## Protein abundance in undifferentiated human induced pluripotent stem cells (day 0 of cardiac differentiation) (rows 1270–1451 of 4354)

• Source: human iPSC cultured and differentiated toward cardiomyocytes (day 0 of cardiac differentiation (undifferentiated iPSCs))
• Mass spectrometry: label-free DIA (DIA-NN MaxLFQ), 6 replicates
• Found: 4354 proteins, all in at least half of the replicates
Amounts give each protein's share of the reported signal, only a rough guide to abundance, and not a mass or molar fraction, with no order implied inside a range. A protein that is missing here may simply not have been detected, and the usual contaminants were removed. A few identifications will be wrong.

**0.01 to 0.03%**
{"gene": "ACAT1", "description": "Acetyl-CoA acetyltransferase, mitochondrial"}
{"gene": "ACO1", "description": "Cytoplasmic aconitate hydratase"}
{"gene": "ACOT13", "description": "Acyl-coenzyme A thioesterase 13"}
{"gene": "ACTR1B/ACTR1A", "description": "Beta-centractin"}
{"gene": "AGK", "description": "Acylglycerol kinase, mitochondrial"}
{"gene": "AK1", "description": "Adenylate kinase isoenzyme 1"}
{"gene": "AK4", "description": "Adenylate kinase 4, mitochondrial"}
{"gene": "AP1B1", "description": "AP-1 complex subunit beta-1"}
{"gene": "AP3D1", "description": "AP-3 complex subunit delta-1"}
{"gene": "APIP", "description": "Methylthioribulose-1-phosphate dehydratase"}
{"gene": "ARHGEF2", "description": "Rho guanine nucleotide exchange factor 2"}
{"gene": "ARMT1", "description": "Damage-control phosphatase ARMT1"}
{"gene": "ATAD3A", "description": "ATPase family AAA domain-containing protein 3A"}
{"gene": "ATP6V1B2", "description": "V-type proton ATPase subunit B, brain isoform"}
{"gene": "ATXN10", "description": "Ataxin-10"}
{"gene": "BUB1B", "description": "Mitotic checkpoint serine/threonine-protein kinase BUB1 beta"}
{"gene": "BZW2", "description": "eIF5-mimic protein 1"}
{"gene": "C11orf98", "description": "Uncharacterized protein C11orf98"}
{"gene": "CAB39", "description": "Calcium-binding protein 39"}
{"gene": "CCDC124", "description": "Coiled-coil domain-containing protein 124"}
{"gene": "CCDC6", "description": "Coiled-coil domain-containing protein 6"}
{"gene": "CHCHD2P9/CHCHD2", "description": "Putative coiled-coil-helix-coiled-coil-helix domain-containing protein CHCHD2P9, mitochondrial"}
{"gene": "CHMP4B", "description": "Charged multivesicular body protein 4b"}
{"gene": "CKAP4", "description": "Cytoskeleton-associated protein 4"}
{"gene": "CNOT1", "description": "CCR4-NOT transcription complex subunit 1"}
{"gene": "COPS2", "description": "COP9 signalosome complex subunit 2"}
{"gene": "COPS3", "description": "COP9 signalosome complex subunit 3"}
{"gene": "CORO1C", "description": "Coronin-1C"}
{"gene": "CPOX", "description": "Oxygen-dependent coproporphyrinogen-III oxidase, mitochondrial"}
{"gene": "CPSF1", "description": "Cleavage and polyadenylation specificity factor subunit 1"}
{"gene": "CTNNA2/CTNNA1", "description": "Catenin alpha-2"}
{"gene": "CTNNB1", "description": "Catenin beta-1"}
{"gene": "CUL3", "description": "Cullin-3"}
{"gene": "DERL1", "description": "Derlin-1"}
{"gene": "DRAP1", "description": "Dr1-associated corepressor"}
{"gene": "DTD1", "description": "D-aminoacyl-tRNA deacylase 1"}
{"gene": "EIF2A", "description": "Eukaryotic translation initiation factor 2A"}
{"gene": "ELOC", "description": "Elongin-C"}
{"gene": "EMG1", "description": "Ribosomal RNA small subunit methyltransferase NEP1"}
{"gene": "EPHX1", "description": "Epoxide hydrolase 1"}
{"gene": "ERG28", "description": "Ergosterol biosynthetic protein 28 homolog"}
{"gene": "EXOSC2", "description": "Exosome complex component RRP4"}
{"gene": "FAM98A", "description": "Protein FAM98A"}
{"gene": "FBLN1", "description": "Fibulin-1"}
{"gene": "FIS1", "description": "Mitochondrial fission 1 protein"}
{"gene": "GFPT2", "description": "Glutamine--fructose-6-phosphate aminotransferase [isomerizing] 2"}
{"gene": "GLDC", "description": "Glycine dehydrogenase (decarboxylating), mitochondrial"}
{"gene": "GNL1", "description": "Guanine nucleotide-binding protein-like 1"}
{"gene": "GPD2", "description": "Glycerol-3-phosphate dehydrogenase, mitochondrial"}
{"gene": "GTPBP1", "description": "GTP-binding protein 1"}
{"gene": "HELLS", "description": "Lymphoid-specific helicase"}
{"gene": "HEXB", "description": "Beta-hexosaminidase subunit beta"}
{"gene": "HTATSF1", "description": "17S U2 SnRNP complex component HTATSF1"}
{"gene": "IDH2", "description": "Isocitrate dehydrogenase [NADP], mitochondrial"}
{"gene": "IWS1", "description": "Protein IWS1 homolog"}
{"gene": "KIF11", "description": "Kinesin-like protein KIF11"}
{"gene": "KYAT3", "description": "Kynurenine--oxoglutarate transaminase 3"}
{"gene": "LCMT1", "description": "Leucine carboxyl methyltransferase 1"}
{"gene": "LGALS1", "description": "Galectin-1"}
{"gene": "LONP1", "description": "Lon protease homolog, mitochondrial"}
{"gene": "LPP", "description": "Lipoma-preferred partner"}
{"gene": "LRRC40", "description": "Leucine-rich repeat-containing protein 40"}
{"gene": "LSM14A", "description": "Protein LSM14 homolog A"}
{"gene": "LUC7L3", "description": "Luc7-like protein 3"}
{"gene": "MAPK14", "description": "Mitogen-activated protein kinase 14"}
{"gene": "METAP1", "description": "Methionine aminopeptidase 1"}
{"gene": "MRPL14", "description": "Large ribosomal subunit protein uL14m"}
{"gene": "MRPL37", "description": "Large ribosomal subunit protein mL37"}
{"gene": "MTCH1", "description": "Mitochondrial carrier homolog 1"}
{"gene": "MTHFD2", "description": "Bifunctional methylenetetrahydrofolate dehydrogenase/cyclohydrolase, mitochondrial"}
{"gene": "MTREX", "description": "Exosome RNA helicase MTR4"}
{"gene": "NAE1", "description": "NEDD8-activating enzyme E1 regulatory subunit"}
{"gene": "NCBP1", "description": "Nuclear cap-binding protein subunit 1"}
{"gene": "NDUFA9", "description": "NADH dehydrogenase [ubiquinone] 1 alpha subcomplex subunit 9, mitochondrial"}
{"gene": "NDUFB5", "description": "NADH dehydrogenase [ubiquinone] 1 beta subcomplex subunit 5, mitochondrial"}
{"gene": "NDUFS1", "description": "NADH-ubiquinone oxidoreductase 75 kDa subunit, mitochondrial"}
{"gene": "NDUFS7", "description": "NADH dehydrogenase [ubiquinone] iron-sulfur protein 7, mitochondrial"}
{"gene": "NDUFS8", "description": "NADH dehydrogenase [ubiquinone] iron-sulfur protein 8, mitochondrial"}
{"gene": "NOC3L", "description": "Nucleolar complex protein 3 homolog"}
{"gene": "NPM3", "description": "Nucleoplasmin-3"}
{"gene": "NRDC", "description": "Nardilysin"}
{"gene": "NUCKS1", "description": "Nuclear ubiquitous casein and cyclin-dependent kinase substrate 1"}
{"gene": "NUP133", "description": "Nuclear pore complex protein Nup133"}
{"gene": "NUP155", "description": "Nuclear pore complex protein Nup155"}
{"gene": "PAIP1", "description": "Polyadenylate-binding protein-interacting protein 1"}
{"gene": "PCDH1", "description": "Protocadherin-1"}
{"gene": "PDCL", "description": "Phosducin-like protein"}
{"gene": "PGAM5", "description": "Serine/threonine-protein phosphatase PGAM5, mitochondrial"}
{"gene": "PGM2L1", "description": "Glucose 1,6-bisphosphate synthase"}
{"gene": "PGP", "description": "Glycerol-3-phosphate phosphatase"}
{"gene": "PITPNB", "description": "Phosphatidylinositol transfer protein beta isoform"}
{"gene": "PLTP", "description": "Phospholipid transfer protein"}
{"gene": "PPP1CA", "description": "Serine/threonine-protein phosphatase PP1-alpha catalytic subunit"}
{"gene": "PPP6R3", "description": "Serine/threonine-protein phosphatase 6 regulatory subunit 3"}
{"gene": "PRXL2A", "description": "Peroxiredoxin-like 2A"}
{"gene": "PSMG1", "description": "Proteasome assembly chaperone 1"}
{"gene": "PTRH2", "description": "Peptidyl-tRNA hydrolase 2, mitochondrial"}
{"gene": "PYGB", "description": "Glycogen phosphorylase, brain form"}
{"gene": "QDPR", "description": "Dihydropteridine reductase"}
{"gene": "RANBP2", "description": "E3 SUMO-protein ligase RanBP2"}
{"gene": "REXO2", "description": "Oligoribonuclease, mitochondrial"}
{"gene": "RFC2", "description": "Replication factor C subunit 2"}
{"gene": "RNMT", "description": "mRNA cap guanine-N(7) methyltransferase"}
{"gene": "RNPEP", "description": "Aminopeptidase B"}
{"gene": "RPA2", "description": "Replication protein A 32 kDa subunit"}
{"gene": "RPL18A", "description": "Large ribosomal subunit protein eL20"}
{"gene": "RPL7L1", "description": "Ribosomal protein uL30-like"}
{"gene": "RPRD1A", "description": "Regulation of nuclear pre-mRNA domain-containing protein 1A"}
{"gene": "RSU1", "description": "Ras suppressor protein 1"}
{"gene": "S100A13", "description": "Protein S100-A13"}
{"gene": "SCP2", "description": "Sterol carrier protein 2"}
{"gene": "SDAD1", "description": "Protein SDA1 homolog"}
{"gene": "SDHB", "description": "Succinate dehydrogenase [ubiquinone] iron-sulfur subunit, mitochondrial"}
{"gene": "SEC31A", "description": "Protein transport protein Sec31A"}
{"gene": "SEPTIN11", "description": "Septin-11"}
{"gene": "SHPK", "description": "Sedoheptulokinase"}
{"gene": "SKIC8", "description": "Superkiller complex protein 8"}
{"gene": "SMC1A", "description": "Structural maintenance of chromosomes protein 1A"}
{"gene": "SMC2", "description": "Structural maintenance of chromosomes protein 2"}
{"gene": "SNAP23", "description": "Synaptosomal-associated protein 23"}
{"gene": "SNRNP27", "description": "U4/U6.U5 small nuclear ribonucleoprotein 27 kDa protein"}
{"gene": "SRRM1", "description": "Serine/arginine repetitive matrix protein 1"}
{"gene": "STAT1", "description": "Signal transducer and activator of transcription 1-alpha/beta"}
{"gene": "STAT3", "description": "Signal transducer and activator of transcription 3"}
{"gene": "TBCD", "description": "Tubulin-specific chaperone D"}
{"gene": "TIMM23", "description": "Mitochondrial import inner membrane translocase subunit Tim23"}
{"gene": "TMED7", "description": "Transmembrane emp24 domain-containing protein 7"}
{"gene": "TMOD3", "description": "Tropomodulin-3"}
{"gene": "TNKS1BP1", "description": "182 kDa tankyrase-1-binding protein"}
{"gene": "TSR1", "description": "Pre-rRNA-processing protein TSR1 homolog"}
{"gene": "UBE2C", "description": "Ubiquitin-conjugating enzyme E2 C"}
{"gene": "UBFD1", "description": "Ubiquitin domain-containing protein UBFD1"}
{"gene": "UBQLN1", "description": "Ubiquilin-1"}
{"gene": "UFD1", "description": "Ubiquitin recognition factor in ER-associated degradation protein 1"}
{"gene": "USP39", "description": "Ubiquitin carboxyl-terminal hydrolase 39"}
{"gene": "VBP1", "description": "Prefoldin subunit 3"}
{"gene": "VTA1", "description": "Vacuolar protein sorting-associated protein VTA1 homolog"}
{"gene": "ZMPSTE24", "description": "CAAX prenyl protease 1 homolog"}
{"gene": "ZRANB2", "description": "Zinc finger Ran-binding domain-containing protein 2"}

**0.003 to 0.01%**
{"symbol": "ADD1", "protein": "Alpha-adducin"}
{"symbol": "AFG3L2", "protein": "Mitochondrial inner membrane m-AAA protease component AFG3L2"}
{"symbol": "AHCYL1/AHCYL2", "protein": "S-adenosylhomocysteine hydrolase-like protein 1"}
{"symbol": "ATP6V1G1", "protein": "V-type proton ATPase subunit G 1"}
{"symbol": "BRIX1", "protein": "Ribosome biogenesis protein BRX1 homolog"}
{"symbol": "CDV3", "protein": "Protein CDV3 homolog"}
{"symbol": "CKS1B", "protein": "Cyclin-dependent kinases regulatory subunit 1"}
{"symbol": "COPG2", "protein": "Coatomer subunit gamma-2"}
{"symbol": "CSNK1A1", "protein": "Casein kinase I isoform alpha"}
{"symbol": "CYP51A1", "protein": "Lanosterol 14-alpha demethylase"}
{"symbol": "DLGAP5", "protein": "Disks large-associated protein 5"}
{"symbol": "FLNC", "protein": "Filamin-C"}
{"symbol": "GGCT", "protein": "Gamma-glutamylcyclotransferase"}
{"symbol": "GRPEL1", "protein": "GrpE protein homolog 1, mitochondrial"}
{"symbol": "KDM3B", "protein": "Lysine-specific demethylase 3B"}
{"symbol": "LBR", "protein": "Delta(14)-sterol reductase LBR"}
{"symbol": "LLGL1", "protein": "Lethal(2) giant larvae protein homolog 1"}
{"symbol": "MCCC2", "protein": "Methylcrotonoyl-CoA carboxylase beta chain, mitochondrial"}
{"symbol": "MORF4L1", "protein": "Mortality factor 4-like protein 1"}
{"symbol": "MYO6", "protein": "Unconventional myosin-VI"}
{"symbol": "NCLN", "protein": "BOS complex subunit NCLN"}
{"symbol": "NDUFA5", "protein": "NADH dehydrogenase [ubiquinone] 1 alpha subcomplex subunit 5"}
{"symbol": "NDUFA8", "protein": "NADH dehydrogenase [ubiquinone] 1 alpha subcomplex subunit 8"}
{"symbol": "NDUFAF2", "protein": "NADH dehydrogenase [ubiquinone] 1 alpha subcomplex assembly factor 2"}
{"symbol": "NDUFB4", "protein": "NADH dehydrogenase [ubiquinone] 1 beta subcomplex subunit 4"}
{"symbol": "NGDN", "protein": "Neuroguidin"}
{"symbol": "NUDT1", "protein": "Oxidized purine nucleoside triphosphate hydrolase"}
{"symbol": "NXN", "protein": "Nucleoredoxin"}
{"symbol": "PDCD11", "protein": "Protein RRP5 homolog"}
{"symbol": "PLK1", "protein": "Serine/threonine-protein kinase PLK1"}
{"symbol": "PPIL3", "protein": "Peptidyl-prolyl cis-trans isomerase-like 3"}
{"symbol": "PPP1R14B", "protein": "Protein phosphatase 1 regulatory subunit 14B"}
{"symbol": "PRPF31", "protein": "U4/U6 small nuclear ribonucleoprotein Prp31"}
{"symbol": "PRPSAP2", "protein": "Phosphoribosyl pyrophosphate synthase-associated protein 2"}
{"symbol": "PUDP", "protein": "Pseudouridine-5'-phosphatase"}
{"symbol": "SART3", "protein": "Spliceosome associated factor 3, U4/U6 recycling protein"}
{"symbol": "SNX2", "protein": "Sorting nexin-2"}
{"symbol": "UBXN1", "protein": "UBX domain-containing protein 1"}
{"symbol": "USP11", "protein": "Ubiquitin carboxyl-terminal hydrolase 11"}
{"symbol": "VPS35", "protein": "Vacuolar protein sorting-associated protein 35"}
{"symbol": "XRCC1", "protein": "DNA repair protein XRCC1"}
{"symbol": "YTHDF3", "protein": "YTH domain-containing family protein 3"}
{"symbol": "ZNRD2", "protein": "Protein ZNRD2"}